LOC100192654 (Methanethiol oxidase), Zea mays

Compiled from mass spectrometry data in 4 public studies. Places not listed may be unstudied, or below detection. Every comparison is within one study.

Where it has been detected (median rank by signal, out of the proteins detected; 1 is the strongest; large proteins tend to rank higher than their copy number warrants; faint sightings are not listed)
- leaf	rank 460 of 1400 (2 studies, 390 to 520)
- root	rank 700 of 3100 (2 studies, 530 to 880)
- root (Zea mays with Herbaspirillum seropedicae)	rank 670 of 1000 (1 study)

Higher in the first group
- Herbaspirillum seropedicae HRC54 inoculation vs uninoculated, in roots of maize seedlings (var. Dekalb 7815) grown in CaCl2 solution: 2.2x (n=3)